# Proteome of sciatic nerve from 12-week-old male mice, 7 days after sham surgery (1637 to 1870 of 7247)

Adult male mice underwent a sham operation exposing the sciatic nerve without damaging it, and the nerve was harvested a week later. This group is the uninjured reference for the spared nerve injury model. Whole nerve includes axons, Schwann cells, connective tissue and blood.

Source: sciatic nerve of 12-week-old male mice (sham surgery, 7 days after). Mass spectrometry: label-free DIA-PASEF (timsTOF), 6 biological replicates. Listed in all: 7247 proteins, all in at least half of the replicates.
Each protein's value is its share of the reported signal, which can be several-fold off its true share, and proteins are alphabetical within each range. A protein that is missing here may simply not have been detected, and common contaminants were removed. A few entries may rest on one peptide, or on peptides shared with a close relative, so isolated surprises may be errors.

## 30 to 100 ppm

| symbol | description |
| --- | --- |
| Abhd14b | Putative protein-lysine deacylase ABHD14B |
| Acadsb | Short/branched chain specific acyl-CoA dehydrogenase, mitochondrial |
| Ace | Angiotensin-converting enzyme |
| Acot10/Acot9 | Acyl-coenzyme A thioesterase 10, mitochondrial |
| Actl6a | Actin-like protein 6A |
| Adss1 | Adenylosuccinate synthetase isozyme 1 |
| Agpat3 | 1-acyl-sn-glycerol-3-phosphate acyltransferase gamma |
| Aifm1 | Apoptosis-inducing factor 1, mitochondrial |
| Ak2 | Adenylate kinase 2, mitochondrial |
| Akr1b8 | Aldose reductase-related protein 2 |
| Aldh18a1 | Delta-1-pyrroline-5-carboxylate synthase |
| Aldh3a2 | Aldehyde dehydrogenase family 3 member A2 |
| Aldh5a1 | Succinate-semialdehyde dehydrogenase, mitochondrial |
| Anp32e | Acidic leucine-rich nuclear phosphoprotein 32 family member E |
| Ap1m1 | AP-1 complex subunit mu-1 |
| Ap3d1 | AP-3 complex subunit delta-1 |
| Apmap | Adipocyte plasma membrane-associated protein |
| Arl1 | ADP-ribosylation factor-like protein 1 |
| Arl6ip1 | ADP-ribosylation factor-like protein 6-interacting protein 1 |
| Arpin | Arpin |
| Arrb1 | Beta-arrestin-1 |
| Atg3 | Ubiquitin-like-conjugating enzyme ATG3 |
| Atp5mpl |  |
| Atp6v1g1 | V-type proton ATPase subunit G 1 |
| Bles03 | UPF0696 protein C11orf68 homolog |
| Bst2 | Bone marrow stromal antigen 2 |
| C5 | Complement C5 |
| C9 | Complement component C9 |
| Cacybp | Calcyclin-binding protein |
| Camk1/Camk1d | Calcium/calmodulin-dependent protein kinase type 1 |
| Caprin1 | Caprin-1 |
| Casq1 | Calsequestrin-1 |
| Cbfb | Core-binding factor subunit beta |
| Cbr3 | Carbonyl reductase [NADPH] 3 |
| Cdc42ep4 | Cdc42 effector protein 4 |
| Cdipt | CDP-diacylglycerol--inositol 3-phosphatidyltransferase |
| Cdk5 | Cyclin-dependent kinase 5 |
| Cdv3 | Protein CDV3 |
| Cep170 | Centrosomal protein of 170 kDa |
| Ces1d | Carboxylesterase 1D |
| Chat | Choline O-acetyltransferase |
| Chmp1a | Charged multivesicular body protein 1a |
| Chmp2a | Charged multivesicular body protein 2a |
| Chmp6 | Charged multivesicular body protein 6 |
| Cntn1 | Contactin-1 |
| Cops8 | COP9 signalosome complex subunit 8 |
| Coro7 | Coronin-7 |
| Cox6b1 | Cytochrome c oxidase subunit 6B1 |
| Cpsf7 | Cleavage and polyadenylation specificity factor subunit 7 |
| Cryzl1 | Quinone oxidoreductase-like protein 1 |
| Csde1 | Cold shock domain-containing protein E1 |
| Cse1l | Exportin-2 |
| Csk | Tyrosine-protein kinase CSK |
| Csnk2a1 | Casein kinase II subunit alpha |
| Cspg4 | Chondroitin sulfate proteoglycan 4 |
| Cttnbp2nl | CTTNBP2 N-terminal-like protein |
| Cul5 | Cullin-5 |
| Cyb5r1 | NADH-cytochrome b5 reductase 1 |
| Daam1/Daam2 | Disheveled-associated activator of morphogenesis 1 |
| Dcps | m7GpppX diphosphatase |
| Ddb1 | DNA damage-binding protein 1 |
| Dek | Protein DEK |
| Denr | Density-regulated protein |
| Dnaja1 | DnaJ homolog subfamily A member 1 |
| Dnajc2 | DnaJ homolog subfamily C member 2 |
| Dnajc3 | DnaJ homolog subfamily C member 3 |
| Dnajc5 | DnaJ homolog subfamily C member 5 |
| Dnm2 | Dynamin-2 |
| Dpp4 | Dipeptidyl peptidase 4 |
| Dynll2 | Dynein light chain 2, cytoplasmic |
| Dynlrb1 | Dynein light chain roadblock-type 1 |
| Eea1 | Early endosome antigen 1 |
| Efemp1 | EGF-containing fibulin-like extracellular matrix protein 1 |
| Eif3d | Eukaryotic translation initiation factor 3 subunit D |
| Eif3e | Eukaryotic translation initiation factor 3 subunit E |
| Eif3g | Eukaryotic translation initiation factor 3 subunit G |
| Emilin2 | EMILIN-2 |
| Eml1 | Echinoderm microtubule-associated protein-like 1 |
| Entpd1 | Ectonucleoside triphosphate diphosphohydrolase 1 |
| Eps15 | Epidermal growth factor receptor substrate 15 |
| Ergic1 | Endoplasmic reticulum-Golgi intermediate compartment protein 1 |
| Erlin2 | Erlin-2 |
| Fah | Fumarylacetoacetase |
| Fau | Ubiquitin-like FUBI-ribosomal protein eS30 fusion protein |
| Fbln1 | Fibulin-1 |
| Fech | Ferrochelatase, mitochondrial |
| Fhl2 | Four and a half LIM domains protein 2 |
| Fkbp4 | Peptidyl-prolyl cis-trans isomerase FKBP4 |
| Fmnl2 | Formin-like protein 2 |
| Fn3krp | Ketosamine-3-kinase |
| Fnbp1l | Formin-binding protein 1-like |
| Fnta | Protein farnesyltransferase/geranylgeranyltransferase type-1 subunit alpha |
| Frmd8 | FERM domain-containing protein 8 |
| Fundc2 | FUN14 domain-containing protein 2 |
| Fxr2 | RNA-binding protein FXR2 |
| G3bp1 | Ras GTPase-activating protein-binding protein 1 |
| Gfus | GDP-L-fucose synthase |
| Ggct | Gamma-glutamylcyclotransferase |
| Gjb1 | Gap junction beta-1 protein |
| Glrx | Glutaredoxin-1 |
| Gpc1 | Glypican-1 |
| Gps1 | COP9 signalosome complex subunit 1 |
| Gsk3b | Glycogen synthase kinase-3 beta |
| Gstz1 | Maleylacetoacetate isomerase |
| H6pd | GDH/6PGL endoplasmic bifunctional protein |
| Hdgfl3 | Hepatoma-derived growth factor-related protein 3 |
| Hgs | Hepatocyte growth factor-regulated tyrosine kinase substrate |
| Hnrnph2 | Heterogeneous nuclear ribonucleoprotein H2 |
| Hook2 | Protein Hook homolog 2 |
| Idh3g | Isocitrate dehydrogenase [NAD] subunit gamma 1, mitochondrial |
| Ifi205a | Interferon-activable protein 205-A |
| Igkv12-41 | Immunoglobulin kappa chain variable 12-41 |
| Igkv6-17 | Immunoglobulin kappa chain variable 6-17 |
| Igsf8 | Immunoglobulin superfamily member 8 |
| Il1rap | Interleukin-1 receptor accessory protein |
| Isyna1 | Inositol-3-phosphate synthase 1 |
| Itga1 | Integrin alpha-1 |
| Itih4 | Inter alpha-trypsin inhibitor, heavy chain 4 |
| Itpr3 | Inositol 1,4,5-trisphosphate-gated calcium channel ITPR3 |
| L1cam | Neural cell adhesion molecule L1 |
| Lactb2 | Endoribonuclease LACTB2 |
| Ldb3 | LIM domain-binding protein 3 |
| Lgals9 | Galectin-9 |
| Lgi3 | Leucine-rich repeat LGI family member 3 |
| Lin7c | Protein lin-7 homolog C |
| Lman2 | Vesicular integral-membrane protein VIP36 |
| Lonp1 | Lon protease homolog, mitochondrial |
| Lox | Protein-lysine 6-oxidase |
| Lypla1 | Acyl-protein thioesterase 1 |
| Magt1 | Dolichyl-diphosphooligosaccharide--protein glycosyltransferase subunit MAGT1 |
| Map7d2 | MAP7 domain-containing protein 2 |
| Mapk8ip3/Spag9 | C-Jun-amino-terminal kinase-interacting protein 3 |
| Mat2a | S-adenosylmethionine synthase isoform type-2 |
| Matr3 | Matrin-3 |
| Mgll | Monoglyceride lipase |
| Mia3 | Transport and Golgi organization protein 1 homolog |
| Mpdu1 | Mannose-P-dolichol utilization defect 1 protein |
| Mtarc1/Mtarc2 | Mitochondrial amidoxime-reducing component 1 |
| Mtch2 | Mitochondrial carrier homolog 2 |
| Mtdh | Protein LYRIC |
| Mthfd1l | Monofunctional C1-tetrahydrofolate synthase, mitochondrial |
| Mxra7 | Matrix-remodeling-associated protein 7 |
| Mybpc2 | Myosin-binding protein C, fast-type |
| Myl9 | Myosin regulatory light polypeptide 9 |
| Myo1e/Myo1f | Unconventional myosin-Ie |
| Napb | Beta-soluble NSF attachment protein |
| Naxd | ATP-dependent (S)-NAD(P)H-hydrate dehydratase |
| Ncdn | Neurochondrin |
| Nceh1 | Neutral cholesterol ester hydrolase 1 |
| Ndufb8 | NADH dehydrogenase [ubiquinone] 1 beta subcomplex subunit 8, mitochondrial |
| Ndufs5 | NADH dehydrogenase [ubiquinone] iron-sulfur protein 5 |
| Nherf1 | Na(+)/H(+) exchange regulatory cofactor NHE-RF1 |
| Nit2 | Omega-amidase NIT2 |
| Nol3 | Nucleolar protein 3 |
| Nqo1 | NAD(P)H dehydrogenase [quinone] 1 |
| Nt5c3b | 7-methylguanosine phosphate-specific 5'-nucleotidase |
| Nudcd1 | NudC domain-containing protein 1 |
| Nudt5 | ADP-sugar pyrophosphatase |
| Otud6b | Deubiquitinase OTUD6B |
| Oxr1 | Oxidation resistance protein 1 |
| Oxsr1 | Serine/threonine-protein kinase OSR1 |
| Palmd | Palmdelphin |
| Pcyt1a/Pcyt1b | Choline-phosphate cytidylyltransferase A |
| Pcyt2 | Ethanolamine-phosphate cytidylyltransferase |
| Pdlim4 | PDZ and LIM domain protein 4 |
| Pelo | Protein pelota homolog |
| Pin1 | Peptidyl-prolyl cis-trans isomerase NIMA-interacting 1 |
| Pip5k1c | Phosphatidylinositol 4-phosphate 5-kinase type-1 gamma |
| Pitrm1 | Presequence protease, mitochondrial |
| Plekho2 | Pleckstrin homology domain-containing family O member 2 |
| Plpp3 | Phospholipid phosphatase 3 |
| Pmm2 | Phosphomannomutase 2 |
| Pon1 | Serum paraoxonase/arylesterase 1 |
| Ppa2 | Inorganic pyrophosphatase 2, mitochondrial |
| Ppm1a | Protein phosphatase 1A |
| Ppme1 | Protein phosphatase methylesterase 1 |
| Ppp2r2a/Ppp2r2c | Serine/threonine-protein phosphatase 2A 55 kDa regulatory subunit B alpha isoform |
| Ppp5c | Serine/threonine-protein phosphatase 5 |
| Prps1 | Ribose-phosphate pyrophosphokinase 1 |
| Prpsap1/Prpsap2 | Phosphoribosyl pyrophosphate synthase-associated protein 1 |
| Psmd14 | 26S proteasome non-ATPase regulatory subunit 14 |
| Psmf1 | Proteasome inhibitor PI31 subunit |
| Ptgis | Prostacyclin synthase |
| Ptgr1 | Prostaglandin reductase 1 |
| Pycr1/Pycr2 | Pyrroline-5-carboxylate reductase 1, mitochondrial |
| Pygl/Pygm | Glycogen phosphorylase, liver form |
| Qsox1 | Sulfhydryl oxidase 1 |
| Raly | RNA-binding protein Raly |
| Rap2b | Ras-related protein Rap-2b |
| Rbbp4 | Histone-binding protein RBBP4 |
| Rcc2 | Protein RCC2 |
| Rhob | Rho-related GTP-binding protein RhoB |
| Rhoc | Rho-related GTP-binding protein RhoC |
| Rnpep | Aminopeptidase B |
| Rock2 | Rho-associated protein kinase 2 |
| Rpl36a | Large ribosomal subunit protein eL42 |
| Rpl38 | Large ribosomal subunit protein eL38 |
| Selenof | Selenoprotein F |
| Sf3b3 | Splicing factor 3B subunit 3 |
| Sh3glb1 | Endophilin-B1 |
| Shmt2 | Serine hydroxymethyltransferase, mitochondrial |
| Siglec1 | Sialoadhesin |
| Sirpa | Tyrosine-protein phosphatase non-receptor type substrate 1 |
| Slc12a2 | Solute carrier family 12 member 2 |
| Slc7a5 | Large neutral amino acids transporter small subunit 1 |
| Snrpa1 | U2 small nuclear ribonucleoprotein A' |
| Snrpg | Small nuclear ribonucleoprotein G |
| Snx18 | Sorting nexin-18 |
| Spart | Spartin |
| Sqor | Sulfide:quinone oxidoreductase, mitochondrial |
| Srsf6 | Serine/arginine-rich splicing factor 6 |
| Stam | Signal transducing adapter molecule 1 |
| Stk24 | Serine/threonine-protein kinase 24 |
| Supt16h | FACT complex subunit SPT16 |
| Tbca | Tubulin-specific chaperone A |
| Tcea1 | Transcription elongation factor A protein 1 |
| Tes | Testin |
| Thop1 | Thimet oligopeptidase |
| Tmed3 | Transmembrane emp24 domain-containing protein 3 |
| Tmed5 | Transmembrane emp24 domain-containing protein 5 |
| Tmem109 | Voltage-gated monoatomic cation channel TMEM109 |
| Tmx1 | Thioredoxin-related transmembrane protein 1 |
| Tom1 | Target of Myb1 membrane trafficking protein |
| Tor1aip2 |  |
| Uba2 | SUMO-activating enzyme subunit 2 |
| Ube2i | SUMO-conjugating enzyme UBC9 |
| Ube2z | Ubiquitin-conjugating enzyme E2 Z |
| Ubl3 | Ubiquitin-like protein 3 |
| Uqcrq | Cytochrome b-c1 complex subunit 8 |
| Vamp8 | Vesicle-associated membrane protein 8 |
| Vps4b | Vacuolar protein sorting-associated protein 4B |
| Wasf2 | Actin-binding protein WASF2 |
| Wdfy3 | WD repeat and FYVE domain-containing protein 3 |
| Xpnpep1 | Xaa-Pro aminopeptidase 1 |